# Galactokinase 2 (GALK2) in Canis lupus

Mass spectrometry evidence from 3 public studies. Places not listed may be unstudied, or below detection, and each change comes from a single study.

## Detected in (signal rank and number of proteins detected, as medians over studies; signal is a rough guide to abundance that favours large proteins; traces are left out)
* endothelial colony-forming cells [no. 1000 of 7200 (1 study)]
* mammary tumor [no. 1100 of 2000 (1 study)]

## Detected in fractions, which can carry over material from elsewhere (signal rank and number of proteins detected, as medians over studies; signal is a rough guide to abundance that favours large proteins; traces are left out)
* ileum, mucus [no. 490 of 3100 (1 study)]
* distal colon, mucus [no. 660 of 3600 (1 study)]
* proximal colon, mucus [no. 670 of 3200 (1 study)]
* jejunum, mucus [no. 740 of 3500 (1 study)]
* duodenum, mucus [no. 800 of 3300 (1 study)]